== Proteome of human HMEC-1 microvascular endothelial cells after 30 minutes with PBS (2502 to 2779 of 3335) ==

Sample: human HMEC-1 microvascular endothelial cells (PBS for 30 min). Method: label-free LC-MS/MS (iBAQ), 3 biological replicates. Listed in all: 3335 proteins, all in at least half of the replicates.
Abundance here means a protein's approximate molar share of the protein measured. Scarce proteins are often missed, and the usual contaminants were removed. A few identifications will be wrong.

2502. NDUFV2 (NADH dehydrogenase [ubiquinone] flavoprotein 2, mitochondrial) [P19404]	13 ppm
2503. ANKRD13A (Ankyrin repeat domain-containing protein 13A) [Q8IZ07]	13 ppm
2504. DNAAF10 (Dynein axonemal assembly factor 10) [Q96MX6]	13 ppm
2505. POLA2 (DNA polymerase alpha subunit B) [Q14181]	13 ppm
2506. LANCL2 (LanC-like protein 2) [Q9NS86]	12 ppm
2507. YLPM1 (YLP motif-containing protein 1) [P49750]	12 ppm
2508. PC (Pyruvate carboxylase, mitochondrial) [P11498]	12 ppm
2509. CHID1 (Chitinase domain-containing protein 1) [Q9BWS9]	12 ppm
2510. TMEM14C (Transmembrane protein 14C) [Q9P0S9]	12 ppm
2511. EFL1 (Elongation factor-like GTPase 1) [Q7Z2Z2]	12 ppm
2512. ALDH3A2 (Aldehyde dehydrogenase family 3 member A2) [P51648]	12 ppm
2513. CDK5RAP3 (CDK5 regulatory subunit-associated protein 3) [Q96JB5]	12 ppm
2514. NMT2 (Glycylpeptide N-tetradecanoyltransferase 2) [O60551]	12 ppm
2515. OGT (UDP-N-acetylglucosamine--peptide N-acetylglucosaminyltransferase 110 kDa subunit) [O15294]	12 ppm
2516. LYAR (Cell growth-regulating nucleolar protein) [Q9NX58]	12 ppm
2517. GSDMD (Gasdermin-D) [P57764]	12 ppm
2518. PDLIM2 (PDZ and LIM domain protein 2) [Q96JY6]	12 ppm
2519. P3H3 (Prolyl 3-hydroxylase 3) [Q8IVL6]	12 ppm
2520. BCL2L1 (Bcl-2-like protein 1) [Q07817]	12 ppm
2521. PREP (Prolyl endopeptidase) [P48147]	12 ppm
2522. VAC14 (Protein VAC14 homolog) [Q08AM6]	12 ppm
2523. ARRB1 (Beta-arrestin-1) [P49407]	12 ppm
2524. SREK1 (Splicing regulatory glutamine/lysine-rich protein 1) [Q8WXA9]	12 ppm
2525. TRPV2 (Transient receptor potential cation channel subfamily V member 2) [Q9Y5S1]	12 ppm
2526. CCNA2 (Cyclin-A2) [P20248]	12 ppm
2527. SEH1L (Nucleoporin SEH1) [Q96EE3]	12 ppm
2528. NELFE (Negative elongation factor E) [P18615]	12 ppm
2529. SPRYD4 (SPRY domain-containing protein 4) [Q8WW59]	12 ppm
2530. ATG4B (Cysteine protease ATG4B) [Q9Y4P1]	12 ppm
2531. LGALS3BP (Galectin-3-binding protein) [Q08380]	12 ppm
2532. BAIAP2 (BAR/IMD domain-containing adapter protein 2) [Q9UQB8]	12 ppm
2533. FOXK1 (Forkhead box protein K1) [P85037]	12 ppm
2534. PSPH (Phosphoserine phosphatase) [P78330]	12 ppm
2535. AAGAB (Alpha- and gamma-adaptin-binding protein p34) [Q6PD74]	12 ppm
2536. MRPS35 (Small ribosomal subunit protein mS35) [P82673]	12 ppm
2537. ATL2 (Atlastin-2) [Q8NHH9]	12 ppm
2538. NMD3 (60S ribosomal export protein NMD3) [Q96D46]	12 ppm
2539. C1orf50 (Uncharacterized protein C1orf50) [Q9BV19]	12 ppm
2540. OGFOD1 (Prolyl 3-hydroxylase OGFOD1) [Q8N543]	12 ppm
2541. USP15 (Ubiquitin carboxyl-terminal hydrolase 15) [Q9Y4E8]	12 ppm
2542. ETFDH (Electron transfer flavoprotein-ubiquinone oxidoreductase, mitochondrial) [Q16134]	12 ppm
2543. ZC3H4 (Zinc finger CCCH domain-containing protein 4) [Q9UPT8]	12 ppm
2544. MOGS (Mannosyl-oligosaccharide glucosidase) [Q13724]	12 ppm
2545. PTDSS1 (Phosphatidylserine synthase 1) [P48651]	12 ppm
2546. GOLT1B (Vesicle transport protein GOT1B) [Q9Y3E0]	12 ppm
2547. TPRKB (EKC/KEOPS complex subunit TPRKB) [Q9Y3C4]	12 ppm
2548. CCDC12 (Coiled-coil domain-containing protein 12) [Q8WUD4]	12 ppm
2549. COPG2 (Coatomer subunit gamma-2) [Q9UBF2]	12 ppm
2550. IRGQ (Immunity-related GTPase family Q protein) [Q8WZA9]	12 ppm
2551. BICD2 (Protein bicaudal D homolog 2) [Q8TD16]	12 ppm
2552. TCIRG1 (V-type proton ATPase 116 kDa subunit a 3) [Q13488]	12 ppm
2553. CPPED1 (Serine/threonine-protein phosphatase CPPED1) [Q9BRF8]	12 ppm
2554. PREB (Guanine nucleotide-exchange factor SEC12) [Q9HCU5]	12 ppm
2555. WNK1 (Serine/threonine-protein kinase WNK1) [Q9H4A3]	12 ppm
2556. DLGAP5 (Disks large-associated protein 5) [Q15398]	12 ppm
2557. FIP1L1 (Pre-mRNA 3'-end-processing factor FIP1) [Q6UN15]	12 ppm
2558. TFAM (Transcription factor A, mitochondrial) [Q00059]	12 ppm
2559. ITGA6 (Integrin alpha-6) [P23229]	12 ppm
2560. MOCS2 (Molybdopterin synthase catalytic subunit) [O96007]	11 ppm
2561. EEF1A2 (Elongation factor 1-alpha 2) [Q05639]	11 ppm
2562. SPECC1L (Cytospin-A) [Q69YQ0]	11 ppm
2563. RNF25 (E3 ubiquitin-protein ligase RNF25) [Q96BH1]	11 ppm
2564. DHX30 (ATP-dependent RNA helicase DHX30) [Q7L2E3]	11 ppm
2565. AACS (Acetoacetyl-CoA synthetase) [Q86V21]	11 ppm
2566. NAT10 (RNA cytidine acetyltransferase) [Q9H0A0]	11 ppm
2567. PPIE (Peptidyl-prolyl cis-trans isomerase E) [Q9UNP9]	11 ppm
2568. NDUFS8 (NADH dehydrogenase [ubiquinone] iron-sulfur protein 8, mitochondrial) [O00217]	11 ppm
2569. GOLGA2 (Golgin subfamily A member 2) [Q08379]	11 ppm
2570. PRKCH/PRKCE (Protein kinase C eta type) [P24723]	11 ppm
2571. PTPN12 (Tyrosine-protein phosphatase non-receptor type 12) [Q05209]	11 ppm
2572. PXDN (Peroxidasin homolog) [Q92626]	11 ppm
2573. FOCAD (Focadhesin) [Q5VW36]	11 ppm
2574. SCLY (Selenocysteine lyase) [Q96I15]	11 ppm
2575. FNBP1 (Formin-binding protein 1) [Q96RU3]	11 ppm
2576. KIF2A (Kinesin-like protein KIF2A) [O00139]	11 ppm
2577. RAD50 (DNA repair protein RAD50) [Q92878]	11 ppm
2578. ATP6V1H (V-type proton ATPase subunit H) [Q9UI12]	11 ppm
2579. RIPOR1 (Rho family-interacting cell polarization regulator 1) [Q6ZS17]	11 ppm
2580. MRPS15 (Small ribosomal subunit protein uS15m) [P82914]	11 ppm
2581. MRPL38 (Large ribosomal subunit protein mL38) [Q96DV4]	11 ppm
2582. NUP35 (Nucleoporin NUP35) [Q8NFH5]	11 ppm
2583. CRAT (Carnitine O-acetyltransferase) [P43155]	11 ppm
2584. PRXL2A (Peroxiredoxin-like 2A) [Q9BRX8]	11 ppm
2585. CNBP (CCHC-type zinc finger nucleic acid binding protein) [P62633]	11 ppm
2586. SMAP (Small acidic protein) [O00193]	11 ppm
2587. QNG1 (Queuosine 5'-phosphate N-glycosylase/hydrolase) [Q5T6V5]	11 ppm
2588. FHIP2A (FHF complex subunit HOOK interacting protein 2A) [Q5W0V3]	11 ppm
2589. NUDT9 (ADP-ribose pyrophosphatase, mitochondrial) [Q9BW91]	11 ppm
2590. SUOX (Sulfite oxidase, mitochondrial) [P51687]	11 ppm
2591. OSBPL8 (Oxysterol-binding protein-related protein 8) [Q9BZF1]	11 ppm
2592. MMS19 (MMS19 nucleotide excision repair protein homolog) [Q96T76]	11 ppm
2593. EXOC8 (Exocyst complex component 8) [Q8IYI6]	11 ppm
2594. GSK3A (Glycogen synthase kinase-3 alpha) [P49840]	11 ppm
2595. TTC38 (Tetratricopeptide repeat protein 38) [Q5R3I4]	11 ppm
2596. FTSJ3 (pre-rRNA 2'-O-ribose RNA methyltransferase FTSJ3) [Q8IY81]	11 ppm
2597. KCTD5 (BTB/POZ domain-containing protein KCTD5) [Q9NXV2]	11 ppm
2598. PTK2 (Focal adhesion kinase 1) [Q05397]	11 ppm
2599. NDUFAB1 (Acyl carrier protein, mitochondrial) [O14561]	11 ppm
2600. PES1 (Pescadillo homolog) [O00541]	11 ppm
2601. MED15 (Mediator of RNA polymerase II transcription subunit 15) [Q96RN5]	11 ppm
2602. LARP7 (La-related protein 7) [Q4G0J3]	11 ppm
2603. RRP1 (Ribosomal RNA processing protein 1 homolog A) [P56182]	11 ppm
2604. RAB9A (Ras-related protein Rab-9A) [P51151]	11 ppm
2605. HDAC2 (Histone deacetylase 2) [Q92769]	11 ppm
2606. NIP7 (60S ribosome subunit biogenesis protein NIP7 homolog) [Q9Y221]	11 ppm
2607. PKN1 (Serine/threonine-protein kinase N1) [Q16512]	11 ppm
2608. NT5C2 (Cytosolic purine 5'-nucleotidase) [P49902]	11 ppm
2609. DAG1 (Dystroglycan 1) [Q14118]	11 ppm
2610. FMR1 (Fragile X messenger ribonucleoprotein 1) [Q06787]	11 ppm
2611. POLDIP3 (Polymerase delta-interacting protein 3) [Q9BY77]	11 ppm
2612. MAVS (Mitochondrial antiviral-signaling protein) [Q7Z434]	11 ppm
2613. TCF25 (Ribosome quality control complex subunit TCF25) [Q9BQ70]	11 ppm
2614. TRAPPC5 (Trafficking protein particle complex subunit 5) [Q8IUR0]	10 ppm
2615. GLG1 (Golgi apparatus protein 1) [Q92896]	10 ppm
2616. GET4 (Golgi to ER traffic protein 4 homolog) [Q7L5D6]	10 ppm
2617. MEPCE (7SK snRNA methylphosphate capping enzyme) [Q7L2J0]	10 ppm
2618. EDIL3 (EGF-like repeat and discoidin I-like domain-containing protein 3) [O43854]	10 ppm
2619. OTUD6B (Deubiquitinase OTUD6B) [Q8N6M0]	10 ppm
2620. PSPC1 (Paraspeckle component 1) [Q8WXF1]	10 ppm
2621. RANBP2 (E3 SUMO-protein ligase RanBP2) [P49792]	10 ppm
2622. SULT1A4/SULT1A3 (Sulfotransferase 1A4) [P0DMN0]	10 ppm
2623. MRPS10 (Small ribosomal subunit protein uS10m) [P82664]	10 ppm
2624. TTC4 (Tetratricopeptide repeat protein 4) [O95801]	10 ppm
2625. HTRA2 (Serine protease HTRA2, mitochondrial) [O43464]	10 ppm
2626. CRYZL1 (Quinone oxidoreductase-like protein 1) [O95825]	10 ppm
2627. MAP7D1 (MAP7 domain-containing protein 1) [Q3KQU3]	10 ppm
2628. COMMD4 (COMM domain-containing protein 4) [Q9H0A8]	10 ppm
2629. AVEN (Cell death regulator Aven) [Q9NQS1]	10 ppm
2630. RABL3 (Rab-like protein 3) [Q5HYI8]	10 ppm
2631. NT5DC1 (5'-nucleotidase domain-containing protein 1) [Q5TFE4]	10 ppm
2632. DHX36 (ATP-dependent DNA/RNA helicase DHX36) [Q9H2U1]	10 ppm
2633. ISYNA1 (Inositol-3-phosphate synthase 1) [Q9NPH2]	10 ppm
2634. INPP1 (Inositol polyphosphate 1-phosphatase) [P49441]	10 ppm
2635. UBE2O ((E3-independent) E2 ubiquitin-conjugating enzyme) [Q9C0C9]	10 ppm
2636. HSPA13 (Heat shock 70 kDa protein 13) [P48723]	10 ppm
2637. DNMT1 (DNA (cytosine-5)-methyltransferase 1) [P26358]	10 ppm
2638. EXOSC6 (Exosome complex component MTR3) [Q5RKV6]	10 ppm
2639. TFCP2 (Alpha-globin transcription factor CP2) [Q12800]	10 ppm
2640. HCFC1 (Host cell factor 1) [P51610]	10 ppm
2641. ARPP19 (cAMP-regulated phosphoprotein 19) [P56211]	10 ppm
2642. DAPK3 (Death-associated protein kinase 3) [O43293]	9.9 ppm
2643. PACSIN3 (Protein kinase C and casein kinase substrate in neurons protein 3) [Q9UKS6]	9.9 ppm
2644. PARN (Poly(A)-specific ribonuclease PARN) [O95453]	9.9 ppm
2645. RAVER1 (Ribonucleoprotein PTB-binding 1) [Q8IY67]	9.9 ppm
2646. CNOT3 (CCR4-NOT transcription complex subunit 3) [O75175]	9.9 ppm
2647. IGF2R (Cation-independent mannose-6-phosphate receptor) [P11717]	9.8 ppm
2648. CLPB (Mitochondrial disaggregase) [Q9H078]	9.7 ppm
2649. PRC1 (Protein regulator of cytokinesis 1) [O43663]	9.7 ppm
2650. CDC42BPB (Serine/threonine-protein kinase MRCK beta) [Q9Y5S2]	9.7 ppm
2651. HOMER3 (Homer protein homolog 3) [Q9NSC5]	9.7 ppm
2652. NUCB1 (Nucleobindin-1) [Q02818]	9.6 ppm
2653. PAF1 (RNA polymerase II-associated factor 1 homolog) [Q8N7H5]	9.6 ppm
2654. GNL3 (Guanine nucleotide-binding protein-like 3) [Q9BVP2]	9.6 ppm
2655. PCID2 (PCI domain-containing protein 2) [Q5JVF3]	9.6 ppm
2656. ACOT1 (Acyl-coenzyme A thioesterase 1) [Q86TX2]	9.6 ppm
2657. PPP2R5E (Serine/threonine-protein phosphatase 2A 56 kDa regulatory subunit epsilon isoform) [Q16537]	9.5 ppm
2658. PAK4 (Serine/threonine-protein kinase PAK 4) [O96013]	9.5 ppm
2659. ARIH1 (E3 ubiquitin-protein ligase ARIH1) [Q9Y4X5]	9.5 ppm
2660. ANKRD35 (Ankyrin repeat domain-containing protein 35) [Q8N283]	9.5 ppm
2661. RPAP3 (RNA polymerase II-associated protein 3) [Q9H6T3]	9.4 ppm
2662. PRIM2 (DNA primase large subunit) [P49643]	9.4 ppm
2663. NOC2L (Nucleolar complex protein 2 homolog) [Q9Y3T9]	9.4 ppm
2664. PTCD3 (Small ribosomal subunit protein mS39) [Q96EY7]	9.4 ppm
2665. EDC3 (Enhancer of mRNA-decapping protein 3) [Q96F86]	9.4 ppm
2666. IRF2BP2 (Interferon regulatory factor 2-binding protein 2) [Q7Z5L9]	9.4 ppm
2667. FBXO7 (F-box only protein 7) [Q9Y3I1]	9.4 ppm
2668. USP9X (Ubiquitin carboxyl-terminal hydrolase 9X) [Q93008]	9.4 ppm
2669. ARK2N (Protein ARK2N) [Q96B23]	9.3 ppm
2670. NFATC2IP (NFATC2-interacting protein) [Q8NCF5]	9.3 ppm
2671. TBC1D4 (TBC1 domain family member 4) [O60343]	9.3 ppm
2672. SH3BP4 (SH3 domain-binding protein 4) [Q9P0V3]	9.2 ppm
2673. PLEKHO2 (Pleckstrin homology domain-containing family O member 2) [Q8TD55]	9.2 ppm
2674. SEC24B (Protein transport protein Sec24B) [O95487]	9.2 ppm
2675. DIAPH3 (Protein diaphanous homolog 3) [Q9NSV4]	9.2 ppm
2676. POLR2G (DNA-directed RNA polymerase II subunit RPB7) [P62487]	9.1 ppm
2677. ACAA1 (3-ketoacyl-CoA thiolase, peroxisomal) [P09110]	9.1 ppm
2678. MACROH2A1 (Core histone macro-H2A.1) [O75367]	9.1 ppm
2679. STAU2 (Double-stranded RNA-binding protein Staufen homolog 2) [Q9NUL3]	9.1 ppm
2680. MRPS26 (Small ribosomal subunit protein mS26) [Q9BYN8]	9.1 ppm
2681. MTMR6 (Phosphatidylinositol-3,5-bisphosphate 3-phosphatase MTMR6) [Q9Y217]	9 ppm
2682. NEK9 (Serine/threonine-protein kinase Nek9) [Q8TD19]	9 ppm
2683. IK (Protein Red) [Q13123]	9 ppm
2684. ARFGAP2 (ADP-ribosylation factor GTPase-activating protein 2) [Q8N6H7]	9 ppm
2685. QSOX2 (Sulfhydryl oxidase 2) [Q6ZRP7]	9 ppm
2686. EXOSC3 (Exosome complex component RRP40) [Q9NQT5]	9 ppm
2687. NOB1 (RNA-binding protein NOB1) [Q9ULX3]	9 ppm
2688. IMPDH1 (Inosine-5'-monophosphate dehydrogenase 1) [P20839]	8.9 ppm
2689. CCDC22 (Coiled-coil domain-containing protein 22) [O60826]	8.9 ppm
2690. TPMT (Thiopurine S-methyltransferase) [P51580]	8.9 ppm
2691. ANAPC7 (Anaphase-promoting complex subunit 7) [Q9UJX3]	8.9 ppm
2692. TBC1D13 (TBC1 domain family member 13) [Q9NVG8]	8.9 ppm
2693. TIA1 (Cytotoxic granule associated RNA binding protein TIA1) [P31483]	8.9 ppm
2694. RAB27A (Ras-related protein Rab-27A) [P51159]	8.8 ppm
2695. TCOF1 (Treacle protein) [Q13428]	8.8 ppm
2696. PLXNB2 (Plexin-B2) [O15031]	8.8 ppm
2697. UBE2Q1 (Ubiquitin-conjugating enzyme E2 Q1) [Q7Z7E8]	8.8 ppm
2698. GPD1L (Glycerol-3-phosphate dehydrogenase 1-like protein) [Q8N335]	8.8 ppm
2699. TMEM30A (Cell cycle control protein 50A) [Q9NV96]	8.8 ppm
2700. SGPL1 (Sphingosine-1-phosphate lyase 1) [O95470]	8.8 ppm
2701. CTSL (Procathepsin L) [P07711]	8.8 ppm
2702. FAM177A1 (Protein FAM177A1) [Q8N128]	8.7 ppm
2703. PRP4K (Serine/threonine-protein kinase PRP4 homolog) [Q13523]	8.7 ppm
2704. NOL7 (U3 small nucleolar RNA-associated protein NOL7) [Q9UMY1]	8.7 ppm
2705. NDUFA10 (NADH dehydrogenase [ubiquinone] 1 alpha subcomplex subunit 10, mitochondrial) [O95299]	8.7 ppm
2706. NAGA (Alpha-N-acetylgalactosaminidase) [P17050]	8.6 ppm
2707. LSS (Lanosterol synthase) [P48449]	8.6 ppm
2708. YARS2 (Tyrosine--tRNA ligase, mitochondrial) [Q9Y2Z4]	8.6 ppm
2709. DPP4 (Dipeptidyl peptidase 4) [P27487]	8.6 ppm
2710. RETSAT (All-trans-retinol 13,14-reductase) [Q6NUM9]	8.6 ppm
2711. TAB1 (TGF-beta-activated kinase 1 and MAP3K7-binding protein 1) [Q15750]	8.6 ppm
2712. MTA2 (Metastasis-associated protein MTA2) [O94776]	8.5 ppm
2713. POFUT2 (GDP-fucose protein O-fucosyltransferase 2) [Q9Y2G5]	8.5 ppm
2714. ACACA (Acetyl-CoA carboxylase 1) [Q13085]	8.5 ppm
2715. WASL (Actin nucleation-promoting factor WASL) [O00401]	8.5 ppm
2716. ABR (Active breakpoint cluster region-related protein) [Q12979]	8.5 ppm
2717. PI4K2A (Phosphatidylinositol 4-kinase type 2-alpha) [Q9BTU6]	8.5 ppm
2718. MNAT1 (CDK-activating kinase assembly factor MAT1) [P51948]	8.4 ppm
2719. MRPS31 (Small ribosomal subunit protein mS31) [Q92665]	8.4 ppm
2720. CDK5 (Cyclin-dependent kinase 5) [Q00535]	8.4 ppm
2721. WDR44 (WD repeat-containing protein 44) [Q5JSH3]	8.4 ppm
2722. AAK1 (AP2-associated protein kinase 1) [Q2M2I8]	8.4 ppm
2723. NUP85 (Nuclear pore complex protein Nup85) [Q9BW27]	8.3 ppm
2724. PACS1 (Phosphofurin acidic cluster sorting protein 1) [Q6VY07]	8.3 ppm
2725. AKAP8 (A-kinase anchor protein 8) [O43823]	8.3 ppm
2726. DDX41 (Probable ATP-dependent RNA helicase DDX41) [Q9UJV9]	8.3 ppm
2727. CWF19L1 (CWF19-like protein 1) [Q69YN2]	8.3 ppm
2728. PELP1 (Proline-, glutamic acid- and leucine-rich protein 1) [Q8IZL8]	8.3 ppm
2729. NELFCD (Negative elongation factor C/D) [Q8IXH7]	8.3 ppm
2730. AAR2 (Protein AAR2 homolog) [Q9Y312]	8.3 ppm
2731. LRRC57 (Leucine-rich repeat-containing protein 57) [Q8N9N7]	8.3 ppm
2732. PYCARD (Apoptosis-associated speck-like protein containing a CARD) [Q9ULZ3]	8.2 ppm
2733. NUP188 (Nucleoporin NUP188) [Q5SRE5]	8.2 ppm
2734. LIMD1 (LIM domain-containing protein 1) [Q9UGP4]	8.2 ppm
2735. MYBBP1A (Myb-binding protein 1A) [Q9BQG0]	8.2 ppm
2736. RPS6KA3 (Ribosomal protein S6 kinase alpha-3) [P51812]	8.2 ppm
2737. ABI3 (ABI gene family member 3) [Q9P2A4]	8.2 ppm
2738. AUP1 (Lipid droplet-regulating VLDL assembly factor AUP1) [Q9Y679]	8.2 ppm
2739. PPP4R1 (Serine/threonine-protein phosphatase 4 regulatory subunit 1) [Q8TF05]	8.2 ppm
2740. FHOD1 (FH1/FH2 domain-containing protein 1) [Q9Y613]	8.1 ppm
2741. BUD23 (18S rRNA (guanine-N(7))-methyltransferase) [O43709]	8.1 ppm
2742. DDX20 (Probable ATP-dependent RNA helicase DDX20) [Q9UHI6]	8.1 ppm
2743. JUP (Junction plakoglobin) [P14923]	8.1 ppm
2744. CEP55 (Centrosomal protein of 55 kDa) [Q53EZ4]	8.1 ppm
2745. KEAP1 (Kelch-like ECH-associated protein 1) [Q14145]	8.1 ppm
2746. TBC1D10B (TBC1 domain family member 10B) [Q4KMP7]	8 ppm
2747. NFS1 (Cysteine desulfurase) [Q9Y697]	8 ppm
2748. CAMK2G (Calcium/calmodulin-dependent protein kinase type II subunit gamma) [Q13555]	8 ppm
2749. ISCU (Iron-sulfur cluster assembly enzyme ISCU) [Q9H1K1]	8 ppm
2750. KIF15 (Kinesin-like protein KIF15) [Q9NS87]	8 ppm
2751. MRC2 (C-type mannose receptor 2) [Q9UBG0]	7.9 ppm
2752. GRIPAP1 (GRIP1-associated protein 1) [Q4V328]	7.9 ppm
2753. CNOT1 (CCR4-NOT transcription complex subunit 1) [A5YKK6]	7.8 ppm
2754. MGAT2 (Alpha-1,6-mannosyl-glycoprotein 2-beta-N-acetylglucosaminyltransferase) [Q10469]	7.8 ppm
2755. ABCF3 (ATP-binding cassette sub-family F member 3) [Q9NUQ8]	7.8 ppm
2756. APLP2 (Amyloid beta precursor like protein 2) [Q06481]	7.8 ppm
2757. MRPL46 (Large ribosomal subunit protein mL46) [Q9H2W6]	7.7 ppm
2758. WTAP (Pre-mRNA-splicing regulator WTAP) [Q15007]	7.7 ppm
2759. LHPP (Phospholysine phosphohistidine inorganic pyrophosphate phosphatase) [Q9H008]	7.7 ppm
2760. ADGRE5 (Adhesion G protein-coupled receptor E5) [P48960]	7.7 ppm
2761. UBASH3B (Ubiquitin-associated and SH3 domain-containing protein B) [Q8TF42]	7.7 ppm
2762. DNAJC10 (DnaJ homolog subfamily C member 10) [Q8IXB1]	7.7 ppm
2763. BRD4 (Bromodomain-containing protein 4) [O60885]	7.7 ppm
2764. SMYD5 (Protein-lysine N-trimethyltransferase SMYD5) [Q6GMV2]	7.7 ppm
2765. FCHO2 (F-BAR domain only protein 2) [Q0JRZ9]	7.6 ppm
2766. UTP18 (U3 small nucleolar RNA-associated protein 18 homolog) [Q9Y5J1]	7.6 ppm
2767. PPP2R5C (Serine/threonine-protein phosphatase 2A 56 kDa regulatory subunit gamma isoform) [Q13362]	7.6 ppm
2768. GNS (N-acetylglucosamine-6-sulfatase) [P15586]	7.6 ppm
2769. PQBP1 (Polyglutamine-binding protein 1) [O60828]	7.6 ppm
2770. STK10 (Serine/threonine-protein kinase 10) [O94804]	7.6 ppm
2771. FNDC3A (Fibronectin type-III domain-containing protein 3A) [Q9Y2H6]	7.6 ppm
2772. TRAPPC1 (Trafficking protein particle complex subunit 1) [Q9Y5R8]	7.6 ppm
2773. TBCD (Tubulin-specific chaperone D) [Q9BTW9]	7.5 ppm
2774. AURKA (Aurora kinase A) [O14965]	7.5 ppm
2775. PITHD1 (PITH domain-containing protein 1) [Q9GZP4]	7.5 ppm
2776. TPRG1L (Tumor protein p63-regulated gene 1-like protein) [Q5T0D9]	7.5 ppm
2777. PRKACG (cAMP-dependent protein kinase catalytic subunit gamma) [P22612]	7.4 ppm
2778. GEMIN5 (Gem-associated protein 5) [Q8TEQ6]	7.4 ppm
2779. DHX29 (ATP-dependent RNA helicase DHX29) [Q7Z478]	7.4 ppm